== Proteins co-purifying with FLAG-tagged wild-type TMEM106B from human HEK293T cells ==

HEK293T cells were transiently transfected with 3xFLAG-tagged wild-type TMEM106B, and the protein was pulled down with anti-FLAG beads. These pull-downs were compared with negative-control pull-downs. TMEM106B is a type II transmembrane protein of late endosomes and lysosomes that is linked to frontotemporal lobar degeneration. Its cytosolic N-terminal region is ubiquitinated by the E3 ligase TRIM2 and carries a zinc-binding motif.

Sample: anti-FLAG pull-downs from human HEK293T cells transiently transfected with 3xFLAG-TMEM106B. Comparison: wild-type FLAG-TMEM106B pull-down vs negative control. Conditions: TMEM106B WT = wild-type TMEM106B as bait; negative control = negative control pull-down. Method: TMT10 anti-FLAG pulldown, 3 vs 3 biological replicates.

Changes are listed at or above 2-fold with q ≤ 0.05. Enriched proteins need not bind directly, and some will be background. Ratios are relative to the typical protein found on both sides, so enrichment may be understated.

Of 1292 proteins tested, 23 were enriched.

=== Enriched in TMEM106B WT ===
gene	protein	factor	replicates agreeing
PTK7	Inactive tyrosine-protein kinase 7	3.8×	3/3
P4HB	Protein disulfide-isomerase	3.6×	3/3
WWP2	NEDD4-like E3 ubiquitin-protein ligase WWP2	3.5×	3/3
NOTCH2	Neurogenic locus notch homolog protein 2	3.4×	3/3
CERK	Ceramide kinase	3.3×	3/3
ABCB1	ATP-dependent translocase ABCB1	3.2×	3/3
HLA-A	HLA class I histocompatibility antigen, A alpha chain	3×	3/3
RRAS2	Ras-related protein R-Ras2	2.9×	3/3
ITM2C	Integral membrane protein 2C	2.8×	3/3
MFAP3	Microfibril-associated glycoprotein 3	2.7×	3/3
DSC2	Desmocollin-2	2.7×	3/3
IFNGR1	Interferon gamma receptor 1	2.6×	3/3
TFRC	Transferrin receptor protein 1	2.6×	3/3
DSG2	Desmoglein-2	2.6×	3/3
GNAS	Guanine nucleotide-binding protein G(s) subunit alpha isoforms XLas	2.4×	3/3
TMEM106B	Transmembrane protein 106B	2.4×	3/3
IRS4	Insulin receptor substrate 4	2.4×	3/3
CPD	Carboxypeptidase D	2.4×	3/3
CSNK1G1	Casein kinase I isoform gamma-1	2.3×	3/3
ITM2B	Integral membrane protein 2B	2.2×	3/3
EHD4	EH domain-containing protein 4	2.2×	3/3
ITCH	E3 ubiquitin-protein ligase Itchy homolog	2.1×	3/3
YES1	Tyrosine-protein kinase Yes	2×	3/3

The co-purifying proteins are mostly membrane and secretory-pathway proteins, including PTK7, NOTCH2, ABCB1, TFRC, IFNGR1 and the desmosomal cadherins DSC2 and DSG2. They also include the HECT-type E3 ligases WWP2 and ITCH. The bait itself is only moderately enriched, so the fold changes are compressed, and some of these proteins may be nonspecific membrane background rather than direct partners.